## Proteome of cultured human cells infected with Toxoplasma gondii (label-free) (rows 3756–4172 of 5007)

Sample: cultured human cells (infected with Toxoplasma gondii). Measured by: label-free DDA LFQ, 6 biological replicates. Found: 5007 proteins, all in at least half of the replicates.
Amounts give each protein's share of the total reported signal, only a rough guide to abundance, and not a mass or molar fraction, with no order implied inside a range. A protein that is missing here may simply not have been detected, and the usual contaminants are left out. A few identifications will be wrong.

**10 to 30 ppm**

| gene | name | matched species |
| --- | --- | --- |
| AASS | Alpha-aminoadipic semialdehyde synthase, mitochondrial | Homo sapiens |
| ABCB7 | Iron-sulfur clusters transporter ABCB7, mitochondrial | Homo sapiens |
| ACSL1 | Long-chain-fatty-acid--CoA ligase 1 | Homo sapiens |
| ACTR8 | Actin-related protein 8 | Homo sapiens |
| AIF1L | Allograft inflammatory factor 1-like | Homo sapiens |
| ANKRD39 | Ankyrin repeat domain-containing protein 39 | Homo sapiens |
| ANKS1A | Ankyrin repeat and SAM domain-containing protein 1A | Homo sapiens |
| ARIH2 | E3 ubiquitin-protein ligase ARIH2 | Homo sapiens |
| ASCC3 | Activating signal cointegrator 1 complex subunit 3 | Homo sapiens |
| ATP2B4 | Plasma membrane calcium-transporting ATPase 4 | Homo sapiens |
| ATP6V0D1 | V-type proton ATPase subunit d 1 | Homo sapiens |
| AURKA | Aurora kinase A | Homo sapiens |
| B4GAT1 | Beta-1,4-glucuronyltransferase 1 | Homo sapiens |
| BAG5 | BAG family molecular chaperone regulator 5 | Homo sapiens |
| BCL2L12 | Bcl-2-like protein 12 | Homo sapiens |
| BRD1 | Bromodomain-containing protein 1 | Homo sapiens |
| BUB1B | Mitotic checkpoint serine/threonine-protein kinase BUB1 beta | Homo sapiens |
| CA8 | Carbonic anhydrase-related protein | Homo sapiens |
| CAB39 | Calcium-binding protein 39 | Homo sapiens |
| CCDC117 | Coiled-coil domain-containing protein 117 | Homo sapiens |
| CCDC50 | Coiled-coil domain-containing protein 50 | Homo sapiens |
| CDK5RAP2 | CDK5 regulatory subunit-associated protein 2 | Homo sapiens |
| CDK9 | Cyclin-dependent kinase 9 | Homo sapiens |
| CEP290 | Centrosomal protein of 290 kDa | Homo sapiens |
| CEP41 | Centrosomal protein of 41 kDa | Homo sapiens |
| CEP85 | Centrosomal protein of 85 kDa | Homo sapiens |
| CLN5 | Bis(monoacylglycero)phosphate synthase CLN5 | Homo sapiens |
| COQ5 | 2-methoxy-6-polyprenyl-1,4-benzoquinol methylase, mitochondrial | Homo sapiens |
| DGCR8 | Microprocessor complex subunit DGCR8 | Homo sapiens |
| DHX34 | Probable ATP-dependent RNA helicase DHX34 | Homo sapiens |
| DIAPH2 | Protein diaphanous homolog 2 | Homo sapiens |
| DUSP9 | Dual specificity protein phosphatase 9 | Homo sapiens |
| DYNC2H1 | Cytoplasmic dynein 2 heavy chain 1 | Homo sapiens |
| DYNLT1 | Dynein light chain Tctex-type 1 | Homo sapiens |
| EEFSEC | Selenocysteine-specific elongation factor | Homo sapiens |
| ERC1 | ELKS/Rab6-interacting/CAST family member 1 | Homo sapiens |
| EXOC1 | Exocyst complex component 1 | Homo sapiens |
| EYA3 | Protein phosphatase EYA3 | Homo sapiens |
| FAM118B | Protein FAM118B | Homo sapiens |
| FLAD1 | FAD synthase | Homo sapiens |
| FNBP4 | Formin-binding protein 4 | Homo sapiens |
| FRG1 | Protein FRG1 | Homo sapiens |
| GLTP | Glycolipid transfer protein | Homo sapiens |
| GNA13 | Guanine nucleotide-binding protein subunit alpha-13 | Homo sapiens |
| GNG10 | Guanine nucleotide-binding protein G(I)/G(S)/G(O) subunit gamma-10 | Homo sapiens |
| GSTZ1 | Maleylacetoacetate isomerase | Homo sapiens |
| GTF2A2 | Transcription initiation factor IIA subunit 2 | Homo sapiens |
| HIGD2A | HIG1 domain family member 2A, mitochondrial | Homo sapiens |
| HIP1 | Huntingtin-interacting protein 1 | Homo sapiens |
| HSBP1 | Heat shock factor-binding protein 1 | Homo sapiens |
| IFNGR1 | Interferon gamma receptor 1 | Homo sapiens |
| IFT74 | Intraflagellar transport protein 74 homolog | Homo sapiens |
| IKBIP | Inhibitor of nuclear factor kappa-B kinase-interacting protein | Homo sapiens |
| INTS13 | Integrator complex subunit 13 | Homo sapiens |
| ITM2B | Integral membrane protein 2B | Homo sapiens |
| KIF14 | Kinesin-like protein KIF14 | Homo sapiens |
| KIF21A | Kinesin-like protein KIF21A | Homo sapiens |
| KLC4 | Kinesin light chain 4 | Homo sapiens |
| KMT2A | Histone-lysine N-methyltransferase 2A | Homo sapiens |
| KTI12 | Protein KTI12 homolog | Homo sapiens |
| LYRM4 | LYR motif-containing protein 4 | Homo sapiens |
| MAP7D1 | MAP7 domain-containing protein 1 | Homo sapiens |
| MAPK14 | Mitogen-activated protein kinase 14 | Homo sapiens |
| MAPKAPK2 | MAP kinase-activated protein kinase 2 | Homo sapiens |
| MARK3 | MAP/microtubule affinity-regulating kinase 3 | Homo sapiens |
| MEA1 | Male-enhanced antigen 1 | Homo sapiens |
| MECR | Enoyl-[acyl-carrier-protein] reductase, mitochondrial | Homo sapiens |
| MED10 | Mediator of RNA polymerase II transcription subunit 10 | Homo sapiens |
| METTL1 | tRNA (guanine-N(7)-)-methyltransferase | Homo sapiens |
| MRPL10 | Large ribosomal subunit protein uL10m | Homo sapiens |
| MTMR1 | Phosphatidylinositol-3-phosphate phosphatase MTMR1 | Homo sapiens |
| NAA30 | N-alpha-acetyltransferase 30 | Homo sapiens |
| NCBP1 | Nuclear cap-binding protein subunit 1 | Homo sapiens |
| NDC80 | Kinetochore protein NDC80 homolog | Homo sapiens |
| NELFB | Negative elongation factor B | Homo sapiens |
| NFATC2IP | NFATC2-interacting protein | Homo sapiens |
| NFKB1 | Nuclear factor NF-kappa-B p105 subunit | Homo sapiens |
| NFXL1 | NF-X1-type zinc finger protein NFXL1 | Homo sapiens |
| NFYC | Nuclear transcription factor Y subunit gamma | Homo sapiens |
| NIBAN2 | Protein Niban 2 | Homo sapiens |
| NOP9 | Nucleolar protein 9 | Homo sapiens |
| NOTCH2 | Neurogenic locus notch homolog protein 2 | Homo sapiens |
| NRF1 | Nuclear respiratory factor 1 | Homo sapiens |
| OBSL1 | Obscurin-like protein 1 | Homo sapiens |
| OTUD3 | OTU domain-containing protein 3 | Homo sapiens |
| PCYT1A | Choline-phosphate cytidylyltransferase A | Homo sapiens |
| PDK3 | [Pyruvate dehydrogenase (acetyl-transferring)] kinase isozyme 3, mitochondrial | Homo sapiens |
| PJA2 | E3 ubiquitin-protein ligase Praja-2 | Homo sapiens |
| PMF1 | Polyamine-modulated factor 1 | Homo sapiens |
| PPM1B | Protein phosphatase 1B | Homo sapiens |
| PSMG3 | Proteasome assembly chaperone 3 | Homo sapiens |
| QTRT1 | Queuine tRNA-ribosyltransferase catalytic subunit 1 | Homo sapiens |
| RABIF | Guanine nucleotide exchange factor MSS4 | Homo sapiens |
| RAC3 | Ras-related C3 botulinum toxin substrate 3 | Homo sapiens |
| RALB | Ras-related protein Ral-B | Homo sapiens |
| RANGRF | Ran guanine nucleotide release factor | Homo sapiens |
| RBM15B | Putative RNA-binding protein 15B | Homo sapiens |
| RDH11 | Retinol dehydrogenase 11 | Homo sapiens |
| REEP4 | Receptor expression-enhancing protein 4 | Homo sapiens |
| RLIG1 | RNA ligase 1 | Homo sapiens |
| RNF126 | E3 ubiquitin-protein ligase RNF126 | Homo sapiens |
| SLC7A1 | High affinity cationic amino acid transporter 1 | Homo sapiens |
| SMG8 | Nonsense-mediated mRNA decay factor SMG8 | Homo sapiens |
| SNRNP27 | U4/U6.U5 small nuclear ribonucleoprotein 27 kDa protein | Homo sapiens |
| SPAG5 | Sperm-associated antigen 5 | Homo sapiens |
| SPAST | Spastin | Homo sapiens |
| SPCS3 | Signal peptidase complex subunit 3 | Homo sapiens |
| STIM1 | Stromal interaction molecule 1 | Homo sapiens |
| TAF8 | Transcription initiation factor TFIID subunit 8 | Homo sapiens |
| TAF9B | Transcription initiation factor TFIID subunit 9B | Homo sapiens |
| TBC1D23 | TBC1 domain family member 23 | Homo sapiens |
| TGGT1_205510 | Putative nucleolar protein 5 | Toxoplasma gondii |
| TGGT1_207690 | Programmed cell death 5 protein | Toxoplasma gondii |
| TGGT1_213050 | Uncharacterized protein | Toxoplasma gondii |
| TGGT1_217540 | RNA recognition motif-containing protein | Toxoplasma gondii |
| TGGT1_221510 | Uncharacterized protein | Toxoplasma gondii |
| TGGT1_223680 | Ubiquitin family protein | Toxoplasma gondii |
| TGGT1_229650 | ubiquitinyl hydrolase 1 | Toxoplasma gondii |
| TGGT1_230180 | Uncharacterized protein | Toxoplasma gondii |
| TGGT1_231440 | LsmAD domain-containing protein | Toxoplasma gondii |
| TGGT1_231600 | HEAT repeat-containing protein | Toxoplasma gondii |
| TGGT1_235020 | Beta'-coat protein | Toxoplasma gondii |
| TGGT1_242290 | Putative proteasome subunit alpha1 | Toxoplasma gondii |
| TGGT1_244690 | Uncharacterized protein | Toxoplasma gondii |
| TGGT1_245470 | Mitotic checkpoint protein, BUB3 family protein | Toxoplasma gondii |
| TGGT1_247440 | Transmembrane protein | Toxoplasma gondii |
| TGGT1_249670 | Cathepsin B | Toxoplasma gondii |
| TGGT1_252630 | Uncharacterized protein | Toxoplasma gondii |
| TGGT1_257740 | UMP-CMP kinase | Toxoplasma gondii |
| TGGT1_261010 | Putative tat-binding family protein | Toxoplasma gondii |
| TGGT1_262920 | Trypsin domain-containing protein | Toxoplasma gondii |
| TGGT1_263870 | glutamate--tRNA ligase | Toxoplasma gondii |
| TGGT1_266460 | Putative small ubiquitin family modifier | Toxoplasma gondii |
| TGGT1_267810 | Rab 5 | Toxoplasma gondii |
| TGGT1_270550 | glutamate-5-semialdehyde dehydrogenase | Toxoplasma gondii |
| TGGT1_270830 | Small nuclear ribonucleoprotein Sm D2 | Toxoplasma gondii |
| TGGT1_273130 | SAG-related sequence SRS30A | Toxoplasma gondii |
| TGGT1_280710 | Proteasome subunit beta | Toxoplasma gondii |
| TGGT1_286600 | Uncharacterized protein | Toxoplasma gondii |
| TGGT1_286720 | Heat shock protein HSP28 | Toxoplasma gondii |
| TGGT1_291600 | Gamma interferon inducible lysosomal thiol reductase (GILT) protein | Toxoplasma gondii |
| TGGT1_291850 | 40S ribosomal protein S30 | Toxoplasma gondii |
| TGGT1_299810 | cysteine--tRNA ligase | Toxoplasma gondii |
| TGGT1_305290 | Putative vacuolar atp synthase subunit e | Toxoplasma gondii |
| TGGT1_306060 | Rhoptry neck protein RON8 | Toxoplasma gondii |
| TGGT1_310010 | Rhoptry neck protein RON1 | Toxoplasma gondii |
| TGGT1_312600 | Heat shock protein HSP21 | Toxoplasma gondii |
| TGGT1_314400 | 3-methyl-2-oxobutanoate dehydrogenase (2-methylpropanoyl-transferring) | Toxoplasma gondii |
| TGGT1_319870 | Ubiquitin-conjugating enzyme subfamily protein | Toxoplasma gondii |
| TIMM10B | Mitochondrial import inner membrane translocase subunit Tim10 B | Homo sapiens |
| TMEM201 | Transmembrane protein 201 | Homo sapiens |
| TOLLIP | Toll-interacting protein | Homo sapiens |
| TOR1AIP2 | Torsin-1A-interacting protein 2 | Homo sapiens |
| TPRKB | EKC/KEOPS complex subunit TPRKB | Homo sapiens |
| TRAM1 | Translocating chain-associated membrane protein 1 | Homo sapiens |
| TRMT2A | tRNA (uracil-5-)-methyltransferase homolog A | Homo sapiens |
| TSC22D2 | TSC22 domain family protein 2 | Homo sapiens |
| USP24 | Ubiquitin carboxyl-terminal hydrolase 24 | Homo sapiens |
| USP48 | Ubiquitin carboxyl-terminal hydrolase 48 | Homo sapiens |
| VAC14 | Protein VAC14 homolog | Homo sapiens |
| VIRMA | Protein virilizer homolog | Homo sapiens |
| VWA8 | von Willebrand factor A domain-containing protein 8 | Homo sapiens |
| WDFY1 | WD repeat and FYVE domain-containing protein 1 | Homo sapiens |
| YEATS2 | YEATS domain-containing protein 2 | Homo sapiens |
| YEATS4 | YEATS domain-containing protein 4 | Homo sapiens |
| ZC3H7A | Zinc finger CCCH domain-containing protein 7A | Homo sapiens |
| ZFAND5 | AN1-type zinc finger protein 5 | Homo sapiens |
| ZFYVE16 | Zinc finger FYVE domain-containing protein 16 | Homo sapiens |
| ZNF622 | Cytoplasmic 60S subunit biogenesis factor ZNF622 | Homo sapiens |
| ZNG1A/ZNG1B/ZNG1E/… | Zinc-regulated GTPase metalloprotein activator 1A | Homo sapiens |

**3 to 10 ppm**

| gene | protein | organism |
| --- | --- | --- |
| ACTR1B | Beta-centractin | Homo sapiens |
| ADAM9 | Disintegrin and metalloproteinase domain-containing protein 9 | Homo sapiens |
| ADD2 | Beta-adducin | Homo sapiens |
| ADPGK | ADP-dependent glucokinase | Homo sapiens |
| AKAP17A | A-kinase anchor protein 17A | Homo sapiens |
| ALDH6A1 | Methylmalonate-semialdehyde/malonate-semialdehyde dehydrogenase [acylating], mitochondrial | Homo sapiens |
| AMBRA1 | Activating molecule in BECN1-regulated autophagy protein 1 | Homo sapiens |
| ANXA1 | Annexin A1 | Homo sapiens |
| AP2A2 | AP-2 complex subunit alpha-2 | Homo sapiens |
| ARFGEF1 | Brefeldin A-inhibited guanine nucleotide-exchange protein 1 | Homo sapiens |
| ARID1B | AT-rich interactive domain-containing protein 1B | Homo sapiens |
| ARMT1 | Damage-control phosphatase ARMT1 | Homo sapiens |
| ASF1B | Histone chaperone ASF1B | Homo sapiens |
| ATG16L1 | Autophagy-related protein 16-1 | Homo sapiens |
| ATP5MJ | ATP synthase F(0) complex subunit j, mitochondrial | Homo sapiens |
| BAG4 | BAG family molecular chaperone regulator 4 | Homo sapiens |
| BCL7B | B-cell CLL/lymphoma 7 protein family member B | Homo sapiens |
| BCR | Breakpoint cluster region protein | Homo sapiens |
| BLTP3A | Bridge-like lipid transfer protein family member 3A | Homo sapiens |
| C12orf57 | Protein C10 | Homo sapiens |
| C15orf40 | UPF0235 protein C15orf40 | Homo sapiens |
| C5orf24 | UPF0461 protein C5orf24 | Homo sapiens |
| CAMLG | Guided entry of tail-anchored proteins factor CAMLG | Homo sapiens |
| CAMSAP2 | Calmodulin-regulated spectrin-associated protein 2 | Homo sapiens |
| CASP2 | Caspase-2 | Homo sapiens |
| CASP7 | Caspase-7 | Homo sapiens |
| CBL | E3 ubiquitin-protein ligase CBL | Homo sapiens |
| CCDC8 | Coiled-coil domain-containing protein 8 | Homo sapiens |
| CDC42BPA | Serine/threonine-protein kinase MRCK alpha | Homo sapiens |
| CENPT | Centromere protein T | Homo sapiens |
| CERT1 | Ceramide transfer protein | Homo sapiens |
| CISD1 | CDGSH iron-sulfur domain-containing protein 1 | Homo sapiens |
| CLASP1 | CLIP-associating protein 1 | Homo sapiens |
| CLN6 | Ceroid-lipofuscinosis neuronal protein 6 | Homo sapiens |
| CMBL | Carboxymethylenebutenolidase homolog | Homo sapiens |
| CNOT4 | CCR4-NOT transcription complex subunit 4 | Homo sapiens |
| COG1 | Conserved oligomeric Golgi complex subunit 1 | Homo sapiens |
| COL6A1 | Collagen alpha-1(VI) chain | Homo sapiens |
| COQ6 | Ubiquinone biosynthesis monooxygenase COQ6, mitochondrial | Homo sapiens |
| CRTAP | Cartilage-associated protein | Homo sapiens |
| CTPS2 | CTP synthase 2 | Homo sapiens |
| CTTNBP2NL | CTTNBP2 N-terminal-like protein | Homo sapiens |
| DERPC | Decreased expression in renal and prostate cancer protein | Homo sapiens |
| DIP2B | Disco-interacting protein 2 homolog B | Homo sapiens |
| DNAJB12 | DnaJ homolog subfamily B member 12 | Homo sapiens |
| DNAJC17 | DnaJ homolog subfamily C member 17 | Homo sapiens |
| DTNBP1 | Dysbindin | Homo sapiens |
| DUSP12 | Dual specificity protein phosphatase 12 | Homo sapiens |
| EIF2B5 | Translation initiation factor eIF2B subunit epsilon | Homo sapiens |
| EXOC6 | Exocyst complex component 6 | Homo sapiens |
| EZH2 | Histone-lysine N-methyltransferase EZH2 | Homo sapiens |
| FAM107B | Protein FAM107B | Homo sapiens |
| FKBP7 | Peptidyl-prolyl cis-trans isomerase FKBP7 | Homo sapiens |
| FLVCR1 | Choline/ethanolamine transporter FLVCR1 | Homo sapiens |
| GAMT | Guanidinoacetate N-methyltransferase | Homo sapiens |
| GATD1 | Glutamine amidotransferase-like class 1 domain-containing protein 1 | Homo sapiens |
| GGPS1 | Geranylgeranyl pyrophosphate synthase | Homo sapiens |
| GHITM | Growth hormone-inducible transmembrane protein | Homo sapiens |
| GJA1 | Gap junction alpha-1 protein | Homo sapiens |
| GLB1 | Beta-galactosidase | Homo sapiens |
| GMDS | GDP-mannose 4,6 dehydratase | Homo sapiens |
| GMPPA | Mannose-1-phosphate guanylyltransferase regulatory subunit alpha | Homo sapiens |
| GMPPB | Mannose-1-phosphate guanylyltransferase catalytic subunit beta | Homo sapiens |
| GOSR2 | Golgi SNAP receptor complex member 2 | Homo sapiens |
| GPATCH11 | G patch domain-containing protein 11 | Homo sapiens |
| GPX8 | Probable glutathione peroxidase 8 | Homo sapiens |
| GTF2E2 | Transcription initiation factor IIE subunit beta | Homo sapiens |
| GTF2H1 | General transcription factor IIH subunit 1 | Homo sapiens |
| GTPBP3 | 5-taurinomethyluridine-[tRNA] synthase subunit GTPB3, mitochondrial | Homo sapiens |
| GUF1 | Translation factor GUF1, mitochondrial | Homo sapiens |
| GYS1 | Glycogen [starch] synthase, muscle | Homo sapiens |
| H3BN98 | 40S ribosomal protein S15a | Homo sapiens |
| HAUS1 | HAUS augmin-like complex subunit 1 | Homo sapiens |
| HDHD3 | Haloacid dehalogenase-like hydrolase domain-containing protein 3 | Homo sapiens |
| HLA-C | HLA class I histocompatibility antigen, C alpha chain | Homo sapiens |
| HRAS | GTPase HRas | Homo sapiens |
| HS2ST1 | Heparan sulfate 2-O-sulfotransferase 1 | Homo sapiens |
| IMPACT | Protein IMPACT | Homo sapiens |
| INTS1 | Integrator complex subunit 1 | Homo sapiens |
| IQGAP2 | Ras GTPase-activating-like protein IQGAP2 | Homo sapiens |
| IREB2 | Iron-responsive element-binding protein 2 | Homo sapiens |
| KDM2A | Lysine-specific demethylase 2A | Homo sapiens |
| KDM3A | Lysine-specific demethylase 3A | Homo sapiens |
| KIDINS220 | Kinase D-interacting substrate of 220 kDa | Homo sapiens |
| KIF1B | Kinesin-like protein KIF1B | Homo sapiens |
| KIF3A | Kinesin-like protein KIF3A | Homo sapiens |
| KIF3B | Kinesin-like protein KIF3B | Homo sapiens |
| KNL1 | Outer kinetochore KNL1 complex subunit KNL1 | Homo sapiens |
| LAMC1 | Laminin subunit gamma-1 | Homo sapiens |
| LCLAT1 | Lysocardiolipin acyltransferase 1 | Homo sapiens |
| LCMT1 | Leucine carboxyl methyltransferase 1 | Homo sapiens |
| LGALSL | Galectin-related protein | Homo sapiens |
| LRRC41 | Leucine-rich repeat-containing protein 41 | Homo sapiens |
| LRRFIP2 | Leucine-rich repeat flightless-interacting protein 2 | Homo sapiens |
| LSS | Lanosterol synthase | Homo sapiens |
| LZIC | Protein LZIC | Homo sapiens |
| M0QYT0 | RRM domain-containing protein | Homo sapiens |
| MAP4K5 | Mitogen-activated protein kinase kinase kinase kinase 5 | Homo sapiens |
| MAPKAPK3 | MAP kinase-activated protein kinase 3 | Homo sapiens |
| MCM10 | Protein MCM10 homolog | Homo sapiens |
| MED12 | Mediator of RNA polymerase II transcription subunit 12 | Homo sapiens |
| MED14 | Mediator of RNA polymerase II transcription subunit 14 | Homo sapiens |
| MED18 | Mediator of RNA polymerase II transcription subunit 18 | Homo sapiens |
| MGA | MAX gene-associated protein | Homo sapiens |
| MICU1 | Calcium uptake protein 1, mitochondrial | Homo sapiens |
| MLLT11 | Protein AF1q | Homo sapiens |
| MMACHC | Cyanocobalamin reductase / alkylcobalamin dealkylase | Homo sapiens |
| MORC2 | ATPase MORC2 | Homo sapiens |
| MRPL12 | Large ribosomal subunit protein bL12m | Homo sapiens |
| MRPL18 | Large ribosomal subunit protein uL18m | Homo sapiens |
| MTA3 | Metastasis-associated protein MTA3 | Homo sapiens |
| MTF2 | Metal-response element-binding transcription factor 2 | Homo sapiens |
| MTOR | Serine/threonine-protein kinase mTOR | Homo sapiens |
| MVD | Diphosphomevalonate decarboxylase | Homo sapiens |
| MXRA7 | Matrix remodeling associated 7 | Homo sapiens |
| NDUFB1 | NADH dehydrogenase [ubiquinone] 1 beta subcomplex subunit 1 | Homo sapiens |
| NEPRO | Nucleolus and neural progenitor protein | Homo sapiens |
| NFYA | Nuclear transcription factor Y subunit alpha | Homo sapiens |
| NME7 | Nucleoside diphosphate kinase homolog 7 | Homo sapiens |
| NOA1 | Nitric oxide-associated protein 1 | Homo sapiens |
| NSMCE1 | Non-structural maintenance of chromosomes element 1 homolog | Homo sapiens |
| NSMCE2 | E3 SUMO-protein ligase NSE2 | Homo sapiens |
| NUDT1 | Oxidized purine nucleoside triphosphate hydrolase | Homo sapiens |
| NUFIP1 | FMR1-interacting protein NUFIP1 | Homo sapiens |
| NUMB | Protein numb homolog | Homo sapiens |
| PDCD2 | Programmed cell death protein 2 | Homo sapiens |
| PDCL | Phosducin-like protein | Homo sapiens |
| PEX19/DCAF8 | Peroxisomal biogenesis factor 19 | Homo sapiens |
| PHF14 | PHD finger protein 14 | Homo sapiens |
| PHRF1 | PHD and RING finger domain-containing protein 1 | Homo sapiens |
| PNISR | Arginine/serine-rich protein PNISR | Homo sapiens |
| POLR1F | DNA-directed RNA polymerase I subunit RPA43 | Homo sapiens |
| POLR3K | DNA-directed RNA polymerase III subunit RPC10 | Homo sapiens |
| PPP1R11 | E3 ubiquitin-protein ligase PPP1R11 | Homo sapiens |
| PRCP | Lysosomal Pro-X carboxypeptidase | Homo sapiens |
| PRKCA | Protein kinase C alpha type | Homo sapiens |
| PTP4A2 | Protein tyrosine phosphatase type IVA 2 | Homo sapiens |
| PTPN2 | Tyrosine-protein phosphatase non-receptor type 2 | Homo sapiens |
| RAB4A | Ras-related protein Rab-4A | Homo sapiens |
| RAD23A | UV excision repair protein RAD23 homolog A | Homo sapiens |
| RAI1 | Retinoic acid-induced protein 1 | Homo sapiens |
| RBBP9 | Serine hydrolase RBBP9 | Homo sapiens |
| RBM4B | RNA-binding protein 4B | Homo sapiens |
| REL | Proto-oncogene c-Rel | Homo sapiens |
| REPIN1 | DNA-binding protein REPIN1 | Homo sapiens |
| RGPD3 | RanBP2-like and GRIP domain-containing protein 3 | Homo sapiens |
| RIOK2 | Serine/threonine-protein kinase RIO2 | Homo sapiens |
| RNF169 | E3 ubiquitin-protein ligase RNF169 | Homo sapiens |
| RPS6KB1 | Ribosomal protein S6 kinase beta-1 | Homo sapiens |
| RRAS2 | Ras-related protein R-Ras2 | Homo sapiens |
| SCARB2 | Lysosome membrane protein 2 | Homo sapiens |
| SEL1L | Protein sel-1 homolog 1 | Homo sapiens |
| SGTB | Small glutamine-rich tetratricopeptide repeat-containing protein beta | Homo sapiens |
| SKIC2 | Superkiller complex protein 2 | Homo sapiens |
| SKIC3 | Superkiller complex protein 3 | Homo sapiens |
| SLC25A12 | Electrogenic aspartate/glutamate antiporter SLC25A12, mitochondrial | Homo sapiens |
| SLIT2 | Slit homolog 2 protein | Homo sapiens |
| SMARCA1 | SWI/SNF-related matrix-associated actin-dependent regulator of chromatin subfamily A member 1 | Homo sapiens |
| SMIM20 | Small integral membrane protein 20 | Homo sapiens |
| SNCA | Alpha-synuclein | Homo sapiens |
| SNX17 | Sorting nexin-17 | Homo sapiens |
| SNX4 | Sorting nexin-4 | Homo sapiens |
| SP1 | Transcription factor Sp1 | Homo sapiens |
| SPR | Sepiapterin reductase | Homo sapiens |
| STX8 | Syntaxin-8 | Homo sapiens |
| TAF7 | Transcription initiation factor TFIID subunit 7 | Homo sapiens |
| TARBP2 | RISC-loading complex subunit TARBP2 | Homo sapiens |
| TAX1BP1 | Tax1-binding protein 1 | Homo sapiens |
| TBCD | Tubulin-specific chaperone D | Homo sapiens |
| TBL1XR1 | F-box-like/WD repeat-containing protein TBL1XR1 | Homo sapiens |
| TENT4B | Terminal nucleotidyltransferase 4B | Homo sapiens |
| TEX10 | Testis-expressed protein 10 | Homo sapiens |
| TGGT1_204130 | Perforin-like protein PLP1 | Toxoplasma gondii |
| TGGT1_209150 | NADH:ubiquinone reductase (non-electrogenic) | Toxoplasma gondii |
| TGGT1_211420 | RNA recognition motif-containing protein | Toxoplasma gondii |
| TGGT1_212260 | Sjogren's syndrome/scleroderma autoantigen 1 (Autoantigen p27) protein | Toxoplasma gondii |
| TGGT1_212300 | Transmembrane protein | Toxoplasma gondii |
| TGGT1_214490 | Peptidase M16 inactive domain-containing protein | Toxoplasma gondii |
| TGGT1_214930 | ATPTG10-like domain-containing protein | Toxoplasma gondii |
| TGGT1_214970 | DNA replication licensing factor MCM2 | Toxoplasma gondii |
| TGGT1_218240 | Transmembrane protein | Toxoplasma gondii |
| TGGT1_220500 | UBX domain-containing protein | Toxoplasma gondii |
| TGGT1_222170 | Dense-granule antigen DG32 | Toxoplasma gondii |
| TGGT1_224130 | RL domain-containing protein | Toxoplasma gondii |
| TGGT1_225730 | Putative membrane protein | Toxoplasma gondii |
| TGGT1_227030 | Immune mapped protein 2 N-terminal domain-containing protein | Toxoplasma gondii |
| TGGT1_229140 | MaoC family domain-containing protein | Toxoplasma gondii |
| TGGT1_229180 | HEAT repeat-containing protein | Toxoplasma gondii |
| TGGT1_230960 | Putative splicing factor 3b, subunit 3 | Toxoplasma gondii |
| TGGT1_231960 | Putative omega secalin | Toxoplasma gondii |
| TGGT1_233450 | SAG-related sequence SRS29A | Toxoplasma gondii |
| TGGT1_237140 | pyridoxal 5'-phosphate synthase (glutamine hydrolyzing) | Toxoplasma gondii |
| TGGT1_247770 | Transmembrane protein | Toxoplasma gondii |
| TGGT1_249850 | GAP40 protein | Toxoplasma gondii |
| TGGT1_258390 | Putative DnaJ protein | Toxoplasma gondii |
| TGGT1_263180 | Myosin D | Toxoplasma gondii |
| TGGT1_265310 | Putative heat shock protein 40 | Toxoplasma gondii |
| TGGT1_267080 | 26S proteasome regulatory subunit 4 homolog | Toxoplasma gondii |
| TGGT1_268790 | Uncharacterized protein | Toxoplasma gondii |
| TGGT1_268890 | Citrate synthase | Toxoplasma gondii |
| TGGT1_277500 | Putative 26S proteasome regulatory subunit 7 | Toxoplasma gondii |
| TGGT1_279400 | Putative glutaredoxin | Toxoplasma gondii |
| TGGT1_288830 | NADH:ubiquinone reductase (non-electrogenic) | Toxoplasma gondii |
| TGGT1_290300 | Phosphatidylethanolamine-binding protein | Toxoplasma gondii |
| TGGT1_290890 | Putative carbonyl reductase 1 | Toxoplasma gondii |
| TGGT1_291680 | Protein transport protein SEC23 | Toxoplasma gondii |
| TGGT1_306330 | Phospholipase | Toxoplasma gondii |
| TGGT1_310440 | Membrane occupation and recognition nexus protein MORN1 | Toxoplasma gondii |
| TGGT1_310670 | Alpha-1,4 glucan phosphorylase | Toxoplasma gondii |
| TGGT1_311890 | Uncharacterized protein | Toxoplasma gondii |
| TGGT1_314790 | Small nuclear ribonucleoprotein G | Toxoplasma gondii |
| TGGT1_318580 | Glucosephosphate-mutase GPM2 | Toxoplasma gondii |
| TGGT1_319730 | YOU2 family C2C2 zinc finger protein | Toxoplasma gondii |
| TGGT1_320210 | Pre-mRNA-processing factor 19 | Toxoplasma gondii |
| TGGT1_320630 | Phosphotransferase enzyme family protein | Toxoplasma gondii |
| TGGT1_411590 | Nucleoside-triphosphatase | Toxoplasma gondii |
| TIMM17B | Mitochondrial import inner membrane translocase subunit Tim17-B | Homo sapiens |
| TM9SF3 | Transmembrane 9 superfamily member 3 | Homo sapiens |
| TMEM106B | Transmembrane protein 106B | Homo sapiens |
| TMEM30A | Cell cycle control protein 50A | Homo sapiens |
| TOE1 | Target of EGR1 protein 1 | Homo sapiens |
| TPM2 | Tropomyosin beta chain | Homo sapiens |
| TRIP4 | Activating signal cointegrator 1 | Homo sapiens |
| TRMT5 | tRNA (guanine(37)-N(1))-methyltransferase | Homo sapiens |
| TSEN15 | tRNA-splicing endonuclease subunit Sen15 | Homo sapiens |
| TTC27 | Tetratricopeptide repeat protein 27 | Homo sapiens |
| UBAC2 | Ubiquitin-associated domain-containing protein 2 | Homo sapiens |
| UBE2G2 | Ubiquitin-conjugating enzyme E2 G2 | Homo sapiens |
| UBE3A | Ubiquitin-protein ligase E3A | Homo sapiens |
| UNC119B | Protein unc-119 homolog B | Homo sapiens |
| UQCR10 | Cytochrome b-c1 complex subunit 9 | Homo sapiens |
| UQCR11 | Cytochrome b-c1 complex subunit 10 | Homo sapiens |
| USF2 | Upstream stimulatory factor 2 | Homo sapiens |
| VCPIP1 | Deubiquitinating protein VCPIP1 | Homo sapiens |
| VTI1B | Vesicle transport through interaction with t-SNAREs homolog 1B | Homo sapiens |
| WASH3P/WASH2P/WASHC1 | Putative WAS protein family homolog 3 | Homo sapiens |
| WDR73 | Integrator complex assembly factor WDR73 | Homo sapiens |
| XPC | DNA repair protein complementing XP-C cells | Homo sapiens |
| XRCC4 | DNA repair protein XRCC4 | Homo sapiens |
| YES1 | Tyrosine-protein kinase Yes | Homo sapiens |
| YTHDF1 | YTH domain-containing family protein 1 | Homo sapiens |
| ZBTB21 | Zinc finger and BTB domain-containing protein 21 | Homo sapiens |
| ZC3H8 | Zinc finger CCCH domain-containing protein 8 | Homo sapiens |
| ZCCHC17 | Zinc finger CCHC domain-containing protein 17 | Homo sapiens |
| ZCCHC3 | Zinc finger CCHC domain-containing protein 3 | Homo sapiens |
| ZFP91 | E3 ubiquitin-protein ligase ZFP91 | Homo sapiens |
| ZGPAT | Zinc finger CCCH-type with G patch domain-containing protein | Homo sapiens |